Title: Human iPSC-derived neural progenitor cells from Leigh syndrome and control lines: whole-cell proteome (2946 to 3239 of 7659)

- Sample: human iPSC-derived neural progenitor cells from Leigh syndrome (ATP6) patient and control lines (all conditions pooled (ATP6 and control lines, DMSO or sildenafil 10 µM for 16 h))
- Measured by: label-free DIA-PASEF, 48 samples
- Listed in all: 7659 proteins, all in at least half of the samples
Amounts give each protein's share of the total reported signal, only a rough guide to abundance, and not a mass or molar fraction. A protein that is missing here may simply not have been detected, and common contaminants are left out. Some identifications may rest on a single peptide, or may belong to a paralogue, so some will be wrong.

2946. UNC119B – Protein unc-119 homolog B  57 ppm
2947. GGPS1 – Geranylgeranyl pyrophosphate synthase  57 ppm
2948. NDUFB9 – NADH dehydrogenase [ubiquinone] 1 beta subcomplex subunit 9  57 ppm
2949. CRK – Adapter molecule crk  57 ppm
2950. TTYH3 – Protein tweety homolog 3  57 ppm
2951. SEC16A – Protein transport protein Sec16A  57 ppm
2952. GPATCH4 – G patch domain-containing protein 4  57 ppm
2953. ERAL1 – GTPase Era, mitochondrial  57 ppm
2954. HM13 – Signal peptide peptidase  57 ppm
2955. SLC25A15 – Mitochondrial ornithine transporter 1  57 ppm
2956. TFIP11 – Tuftelin-interacting protein 11  57 ppm
2957. DCLK2 – Serine/threonine-protein kinase DCLK2  57 ppm
2958. ARPC1B – Actin-related protein 2/3 complex subunit 1B  57 ppm
2959. PLS3 – Plastin-3  57 ppm
2960. MGME1 – Mitochondrial genome maintenance exonuclease 1  57 ppm
2961. AGAP1 – Arf-GAP with GTPase, ANK repeat and PH domain-containing protein 1  57 ppm
2962. IMP4 – U3 small nucleolar ribonucleoprotein protein IMP4  57 ppm
2963. KIDINS220 – Kinase D-interacting substrate of 220 kDa  57 ppm
2964. GOLM1 – Golgi membrane protein 1  57 ppm
2965. GYG1 – Glycogenin-1  57 ppm
2966. CHCHD6 – MICOS complex subunit MIC25  57 ppm
2967. DPCD – Protein DPCD  57 ppm
2968. SYPL1 – Synaptophysin-like protein 1  57 ppm
2969. ZC3H7B – Zinc finger CCCH domain-containing protein 7B  57 ppm
2970. CACTIN – Splicing factor Cactin  57 ppm
2971. CANT1 – Soluble calcium-activated nucleotidase 1  57 ppm
2972. POLR1G – DNA-directed RNA polymerase I subunit RPA34  57 ppm
2973. SNF8 – Vacuolar-sorting protein SNF8  57 ppm
2974. ACSF2 – Medium-chain acyl-CoA ligase ACSF2, mitochondrial  57 ppm
2975. STXBP1 – Syntaxin-binding protein 1  57 ppm
2976. PINX1 – PIN2/TERF1-interacting telomerase inhibitor 1  57 ppm
2977. RAB8B – Ras-related protein Rab-8B  57 ppm
2978. FKBP9 – Peptidyl-prolyl cis-trans isomerase FKBP9  57 ppm
2979. ZNF512B – Zinc finger protein 512B  56 ppm
2980. NUDCD3 – NudC domain-containing protein 3  56 ppm
2981. FNBP1 – Formin-binding protein 1  56 ppm
2982. PDCD10 – Programmed cell death protein 10  56 ppm
2983. AACS – Acetoacetyl-CoA synthetase  56 ppm
2984. AKAP1 – A-kinase anchor protein 1, mitochondrial  56 ppm
2985. MLH1 – DNA mismatch repair protein Mlh1  56 ppm
2986. RABAC1 – Prenylated Rab acceptor protein 1  56 ppm
2987. TBRG4 – FAST kinase domain-containing protein 4  56 ppm
2988. NVL – Nuclear valosin-containing protein-like  56 ppm
2989. CWC15 – Spliceosome-associated protein CWC15 homolog  56 ppm
2990. MPDZ – Multiple PDZ domain protein  56 ppm
2991. RAB2B – Ras-related protein Rab-2B  56 ppm
2992. DDX20 – Probable ATP-dependent RNA helicase DDX20  56 ppm
2993. DDX31 – ATP-dependent DNA helicase DDX31  56 ppm
2994. PRMT3 – Protein arginine N-methyltransferase 3  56 ppm
2995. KDSR – 3-ketodihydrosphingosine reductase  56 ppm
2996. ICMT – Protein-S-isoprenylcysteine O-methyltransferase  56 ppm
2997. COQ9 – Ubiquinone biosynthesis protein COQ9, mitochondrial  56 ppm
2998. PELO – Protein pelota homolog  56 ppm
2999. NTHL1 – Endonuclease III-like protein 1  56 ppm
3000. RPS4Y1 – Small ribosomal subunit protein eS4, Y isoform 1  56 ppm
3001. ATP5IF1 – ATPase inhibitor, mitochondrial  56 ppm
3002. AKAP17A – A-kinase anchor protein 17A  56 ppm
3003. CLCC1 – Chloride channel CLIC-like protein 1  56 ppm
3004. DCUN1D1 – DCN1-like protein 1  56 ppm
3005. NAA35 – N-alpha-acetyltransferase 35, NatC auxiliary subunit  56 ppm
3006. AGO1 – Protein argonaute-1  56 ppm
3007. RSRC1 – Serine/Arginine-related protein 53  56 ppm
3008. SOGA3  56 ppm
3009. ANO10 – Anoctamin-10  56 ppm
3010. LRRC4B – Leucine-rich repeat-containing protein 4B  56 ppm
3011. ZKSCAN1 – Zinc finger protein with KRAB and SCAN domains 1  56 ppm
3012. CLPTM1L – Lipid scramblase CLPTM1L  56 ppm
3013. MEPCE – 7SK snRNA methylphosphate capping enzyme  56 ppm
3014. TMEM167A – Protein kish-A  56 ppm
3015. SPAG5 – Sperm-associated antigen 5  56 ppm
3016. NCS1 – Neuronal calcium sensor 1  56 ppm
3017. OSBPL9 – Oxysterol-binding protein-related protein 9  56 ppm
3018. ISG20L2 – Interferon-stimulated 20 kDa exonuclease-like 2  56 ppm
3019. KAT8 – Histone acetyltransferase KAT8  56 ppm
3020. COMMD8 – COMM domain-containing protein 8  56 ppm
3021. ANLN – Anillin  56 ppm
3022. LANCL1 – Glutathione S-transferase LANCL1  56 ppm
3023. USP22 – Ubiquitin carboxyl-terminal hydrolase 22  55 ppm
3024. CCNA2 – Cyclin-A2  55 ppm
3025. MRPS12 – Small ribosomal subunit protein uS12m  55 ppm
3026. DICER1 – Endoribonuclease Dicer  55 ppm
3027. SPG7 – Mitochondrial inner membrane m-AAA protease component paraplegin  55 ppm
3028. STK3 – Serine/threonine-protein kinase 3  55 ppm
3029. AMPD2 – AMP deaminase 2  55 ppm
3030. NAV1 – Neuron navigator 1  55 ppm
3031. FAM120A – Constitutive coactivator of PPAR-gamma-like protein 1  55 ppm
3032. POLR1D  55 ppm
3033. SELENOH – Selenoprotein H  55 ppm
3034. METTL2B – tRNA N(3)-cytidine methyltransferase METTL2B  55 ppm
3035. GAK – Cyclin-G-associated kinase  55 ppm
3036. WLS – Protein wntless homolog  55 ppm
3037. ARG2 – Arginase-2, mitochondrial  55 ppm
3038. GSN – Gelsolin  55 ppm
3039. RCOR3 – REST corepressor 3  55 ppm
3040. LMAN2 – Vesicular integral-membrane protein VIP36  55 ppm
3041. EPN1 – Epsin-1  55 ppm
3042. TXNDC9 – Thioredoxin domain-containing protein 9  55 ppm
3043. PIGS – GPI-anchor transamidase component PIGS  55 ppm
3044. POFUT2 – GDP-fucose protein O-fucosyltransferase 2  55 ppm
3045. FN3KRP – Ketosamine-3-kinase  55 ppm
3046. IGFBP2 – Insulin-like growth factor-binding protein 2  55 ppm
3047. CLPTM1 – Putative lipid scramblase CLPTM1  55 ppm
3048. LNPK – Endoplasmic reticulum junction formation protein lunapark  55 ppm
3049. ADA – Adenosine deaminase  55 ppm
3050. HECTD1 – E3 ubiquitin-protein ligase HECTD1  55 ppm
3051. MEX3A – RNA-binding protein MEX3A  55 ppm
3052. LIN28B – Protein lin-28 homolog B  55 ppm
3053. AGA – N(4)-(beta-N-acetylglucosaminyl)-L-asparaginase  55 ppm
3054. STEEP1 – STING ER exit protein  55 ppm
3055. GTF2A2 – Transcription initiation factor IIA subunit 2  55 ppm
3056. PSMD5 – 26S proteasome non-ATPase regulatory subunit 5  55 ppm
3057. GADD45GIP1 – Large ribosomal subunit protein mL64  55 ppm
3058. DNAJC17 – DnaJ homolog subfamily C member 17  55 ppm
3059. OS9 – Protein OS-9  55 ppm
3060. CNOT4 – CCR4-NOT transcription complex subunit 4  55 ppm
3061. RER1 – Protein RER1  55 ppm
3062. EPB41L3 – Band 4.1-like protein 3  55 ppm
3063. MAP2K4 – Dual specificity mitogen-activated protein kinase kinase 4  55 ppm
3064. COA3 – Cytochrome c oxidase assembly factor 3 homolog, mitochondrial  55 ppm
3065. CHN2 – Beta-chimaerin  55 ppm
3066. FNBP4 – Formin-binding protein 4  55 ppm
3067. CWC22 – Pre-mRNA-splicing factor CWC22 homolog  55 ppm
3068. CRACD – Capping protein-inhibiting regulator of actin dynamics  54 ppm
3069. BNIP1 – Vesicle transport protein SEC20  54 ppm
3070. TSPAN14 – Tetraspanin-14  54 ppm
3071. COX20 – Cytochrome c oxidase assembly protein COX20, mitochondrial  54 ppm
3072. COMMD3 – COMM domain-containing protein 3  54 ppm
3073. TAB1 – TGF-beta-activated kinase 1 and MAP3K7-binding protein 1  54 ppm
3074. ARVCF – Splicing regulator ARVCF  54 ppm
3075. MTR – Methionine synthase  54 ppm
3076. BORCS7 – BLOC-1-related complex subunit 7  54 ppm
3077. UBE2Q1 – Ubiquitin-conjugating enzyme E2 Q1  54 ppm
3078. CNPY4 – Protein canopy homolog 4  54 ppm
3079. NMNAT1 – Nicotinamide/nicotinic acid mononucleotide adenylyltransferase 1  54 ppm
3080. SNAP23 – Synaptosomal-associated protein 23  54 ppm
3081. EIF2D – Eukaryotic translation initiation factor 2D  54 ppm
3082. CHP1 – Calcineurin B homologous protein 1  54 ppm
3083. TARBP2 – RISC-loading complex subunit TARBP2  54 ppm
3084. HBS1L – HBS1-like protein  54 ppm
3085. TJP2 – Tight junction protein 2  54 ppm
3086. FERMT2 – Fermitin family homolog 2  54 ppm
3087. PPIL3 – Peptidyl-prolyl cis-trans isomerase-like 3  54 ppm
3088. CTNNBIP1 – Beta-catenin-interacting protein 1  54 ppm
3089. C9orf64  54 ppm
3090. ZBTB10 – Zinc finger and BTB domain-containing protein 10  54 ppm
3091. SGF29 – SAGA-associated factor 29  54 ppm
3092. CENPQ – Centromere protein Q  54 ppm
3093. BRMS1L – Breast cancer metastasis-suppressor 1-like protein  54 ppm
3094. SRR – Serine racemase  54 ppm
3095. COG4 – Conserved oligomeric Golgi complex subunit 4  54 ppm
3096. STXBP3 – Syntaxin-binding protein 3  54 ppm
3097. SKI – Ski oncogene  54 ppm
3098. COG1 – Conserved oligomeric Golgi complex subunit 1  54 ppm
3099. JAM2 – Junctional adhesion molecule B  54 ppm
3100. TUT4 – Terminal uridylyltransferase 4  54 ppm
3101. ROCK1 – Rho-associated protein kinase 1  54 ppm
3102. ARHGAP5 – Rho GTPase-activating protein 5  54 ppm
3103. DDX10 – Probable ATP-dependent RNA helicase DDX10  54 ppm
3104. PHF14 – PHD finger protein 14  54 ppm
3105. GCLC – Glutamate--cysteine ligase catalytic subunit  54 ppm
3106. SEPTIN8 – Septin-8  54 ppm
3107. PDXP – Chronophin  54 ppm
3108. CWF19L1 – CWF19-like protein 1  54 ppm
3109. HTRA2 – Serine protease HTRA2, mitochondrial  54 ppm
3110. GPKOW – G-patch domain and KOW motifs-containing protein  54 ppm
3111. HSBP1 – Heat shock factor-binding protein 1  54 ppm
3112. INTS4 – Integrator complex subunit 4  54 ppm
3113. NUDT12 – NAD-capped RNA hydrolase NUDT12  54 ppm
3114. POLR1B – DNA-directed RNA polymerase I subunit RPA2  54 ppm
3115. PLBD2 – Putative phospholipase B-like 2  54 ppm
3116. ATP6V1C1 – V-type proton ATPase subunit C 1  54 ppm
3117. FAH – Fumarylacetoacetase  54 ppm
3118. R3HCC1 – R3H and coiled-coil domain-containing protein 1  54 ppm
3119. DNMT3B – DNA (cytosine-5)-methyltransferase 3B  54 ppm
3120. NOP53 – Ribosome biogenesis protein NOP53  54 ppm
3121. CIAO2B – Cytosolic iron-sulfur assembly component 2B  54 ppm
3122. SCAMP1 – Secretory carrier-associated membrane protein 1  54 ppm
3123. MRPL54 – Large ribosomal subunit protein mL54  53 ppm
3124. SAAL1 – Protein SAAL1  53 ppm
3125. QTRT2 – Queuine tRNA-ribosyltransferase accessory subunit 2  53 ppm
3126. POGK – Pogo transposable element with KRAB domain  53 ppm
3127. TRAPPC3 – Trafficking protein particle complex subunit 3  53 ppm
3128. ARMC6 – Armadillo repeat-containing protein 6  53 ppm
3129. SMC1B – Structural maintenance of chromosomes protein 1B  53 ppm
3130. PBLD – Phenazine biosynthesis-like domain-containing protein  53 ppm
3131. RMDN1 – Regulator of microtubule dynamics protein 1  53 ppm
3132. NDUFS6 – NADH dehydrogenase [ubiquinone] iron-sulfur protein 6, mitochondrial  53 ppm
3133. MTX3 – Metaxin-3  53 ppm
3134. CENPC – Centromere protein C  53 ppm
3135. RAB24 – Ras-related protein Rab-24  53 ppm
3136. MRPS2 – Small ribosomal subunit protein uS2m  53 ppm
3137. GABPB1 – GA-binding protein subunit beta-1  53 ppm
3138. RAB3GAP2 – Rab3 GTPase-activating protein non-catalytic subunit  53 ppm
3139. HAUS6 – HAUS augmin-like complex subunit 6  53 ppm
3140. GNAO1 – Guanine nucleotide-binding protein G(o) subunit alpha  53 ppm
3141. BRPF1 – Peregrin  53 ppm
3142. SOX21 – Transcription factor SOX-21  53 ppm
3143. HIKESHI – Protein Hikeshi  53 ppm
3144. TMEFF1 – Tomoregulin-1  53 ppm
3145. RBM27 – RNA-binding protein 27  53 ppm
3146. CDC42BPB – Serine/threonine-protein kinase MRCK beta  53 ppm
3147. FBXO22 – F-box only protein 22  53 ppm
3148. UPF2 – Regulator of nonsense transcripts 2  53 ppm
3149. ERI3 – ERI1 exoribonuclease 3  53 ppm
3150. FAM118B – Protein FAM118B  53 ppm
3151. POU3F2 – POU domain, class 3, transcription factor 2  53 ppm
3152. TIMM21 – Mitochondrial import inner membrane translocase subunit Tim21  53 ppm
3153. AVL9 – Late secretory pathway protein AVL9 homolog  53 ppm
3154. STAT5B – Signal transducer and activator of transcription 5B  53 ppm
3155. CDK12 – Cyclin-dependent kinase 12  53 ppm
3156. EEF1AKNMT  52 ppm
3157. APOOL – MICOS complex subunit MIC27  52 ppm
3158. SMPD4 – Sphingomyelin phosphodiesterase 4  52 ppm
3159. RASA2 – Ras GTPase-activating protein 2  52 ppm
3160. MRM3 – rRNA methyltransferase 3, mitochondrial  52 ppm
3161. EMSY – BRCA2-interacting transcriptional repressor EMSY  52 ppm
3162. DIS3L2 – DIS3-like exonuclease 2  52 ppm
3163. CERT1 – Ceramide transfer protein  52 ppm
3164. RFX1 – MHC class II regulatory factor RFX1  52 ppm
3165. EPS15 – Epidermal growth factor receptor substrate 15  52 ppm
3166. AGFG1 – Arf-GAP domain and FG repeat-containing protein 1  52 ppm
3167. GOSR2 – Golgi SNAP receptor complex member 2  52 ppm
3168. ATP2B1 – Plasma membrane calcium-transporting ATPase 1  52 ppm
3169. GUK1 – Guanylate kinase  52 ppm
3170. CDK7 – Cyclin-dependent kinase 7  52 ppm
3171. DNAJA3 – DnaJ homolog subfamily A member 3, mitochondrial  52 ppm
3172. ARFGAP3 – ADP-ribosylation factor GTPase-activating protein 3  52 ppm
3173. COG2 – Conserved oligomeric Golgi complex subunit 2  52 ppm
3174. CD63 – CD63 antigen  52 ppm
3175. PIK3C3 – Phosphatidylinositol 3-kinase catalytic subunit type 3  52 ppm
3176. RHOC – Rho-related GTP-binding protein RhoC  52 ppm
3177. OARD1 – ADP-ribose glycohydrolase OARD1  52 ppm
3178. MIPEP – Mitochondrial intermediate peptidase  52 ppm
3179. OSBPL11 – Oxysterol-binding protein-related protein 11  52 ppm
3180. SLC25A11 – Mitochondrial 2-oxoglutarate/malate carrier protein  52 ppm
3181. KIF23 – Kinesin-like protein KIF23  52 ppm
3182. YTHDF1 – YTH domain-containing family protein 1  52 ppm
3183. PPM1A – Protein phosphatase 1A  52 ppm
3184. GTF2E2 – Transcription initiation factor IIE subunit beta  52 ppm
3185. GNA11 – Guanine nucleotide-binding protein subunit alpha-11  52 ppm
3186. WAC – WW domain-containing adapter protein with coiled-coil  52 ppm
3187. TSEN34 – tRNA-splicing endonuclease subunit Sen34  52 ppm
3188. ARHGAP12 – Rho GTPase-activating protein 12  52 ppm
3189. MYL6B – Myosin light chain 6B  52 ppm
3190. FKBP7 – Peptidyl-prolyl cis-trans isomerase FKBP7  52 ppm
3191. SNX9 – Sorting nexin-9  52 ppm
3192. ERGIC1 – Endoplasmic reticulum-Golgi intermediate compartment protein 1  52 ppm
3193. PRC1 – Protein regulator of cytokinesis 1  52 ppm
3194. CTSL – Procathepsin L  52 ppm
3195. HIRIP3 – HIRA-interacting protein 3  52 ppm
3196. DPP9 – Dipeptidyl peptidase 9  52 ppm
3197. GDPD1 – Lysophospholipase D GDPD1  52 ppm
3198. DEGS1 – Sphingolipid delta(4)-desaturase DES1  52 ppm
3199. HPRT1 – Hypoxanthine-guanine phosphoribosyltransferase  52 ppm
3200. NCBP3 – Nuclear cap-binding protein subunit 3  51 ppm
3201. SUMF2 – Inactive C-alpha-formylglycine-generating enzyme 2  51 ppm
3202. MED17 – Mediator of RNA polymerase II transcription subunit 17  51 ppm
3203. ACOT9 – Acyl-coenzyme A thioesterase 9, mitochondrial  51 ppm
3204. MAU2 – MAU2 chromatid cohesion factor homolog  51 ppm
3205. VEZT – Vezatin  51 ppm
3206. SLC30A9 – Proton-coupled zinc antiporter SLC30A9, mitochondrial  51 ppm
3207. TAF10 – Transcription initiation factor TFIID subunit 10  51 ppm
3208. TDP1 – Tyrosyl-DNA phosphodiesterase 1  51 ppm
3209. DCK – Deoxycytidine kinase  51 ppm
3210. FGD4 – FYVE, RhoGEF and PH domain-containing protein 4  51 ppm
3211. NFU1 – NFU1 iron-sulfur cluster scaffold homolog, mitochondrial  51 ppm
3212. RASA1 – Ras GTPase-activating protein 1  51 ppm
3213. CHODL – Chondrolectin  51 ppm
3214. BIN1 – Myc box-dependent-interacting protein 1  51 ppm
3215. NGLY1 – Peptide-N(4)-(N-acetyl-beta-glucosaminyl)asparagine amidase  51 ppm
3216. PSME4 – Proteasome activator complex subunit 4  51 ppm
3217. LUC7L2 – Putative RNA-binding protein Luc7-like 2  51 ppm
3218. UCK2 – Uridine-cytidine kinase 2  51 ppm
3219. MED27 – Mediator of RNA polymerase II transcription subunit 27  51 ppm
3220. PRKAR2B – cAMP-dependent protein kinase type II-beta regulatory subunit  51 ppm
3221. MED25 – Mediator of RNA polymerase II transcription subunit 25  51 ppm
3222. CDYL – Chromodomain Y-like protein  51 ppm
3223. SLC39A10 – Zinc transporter ZIP10  51 ppm
3224. HIF1AN – Hypoxia-inducible factor 1-alpha inhibitor  51 ppm
3225. TSEN15 – tRNA-splicing endonuclease subunit Sen15  51 ppm
3226. SYF2 – Pre-mRNA-splicing factor SYF2  51 ppm
3227. RAC3 – Ras-related C3 botulinum toxin substrate 3  51 ppm
3228. PIGK – GPI-anchor transamidase  51 ppm
3229. NSMCE1 – Non-structural maintenance of chromosomes element 1 homolog  51 ppm
3230. MYG1 – MYG1 exonuclease  51 ppm
3231. WDR47 – WD repeat-containing protein 47  51 ppm
3232. CPVL – Probable serine carboxypeptidase CPVL  51 ppm
3233. CAMLG – Guided entry of tail-anchored proteins factor CAMLG  51 ppm
3234. DHX16 – Pre-mRNA-splicing factor ATP-dependent RNA helicase DHX16  51 ppm
3235. TRMT5 – tRNA (guanine(37)-N(1))-methyltransferase  51 ppm
3236. STRIP1 – Striatin-interacting protein 1  51 ppm
3237. PRORP – Mitochondrial ribonuclease P catalytic subunit  51 ppm
3238. MPZL1 – Myelin protein zero-like protein 1  51 ppm
3239. SREK1IP1 – Protein SREK1IP1  51 ppm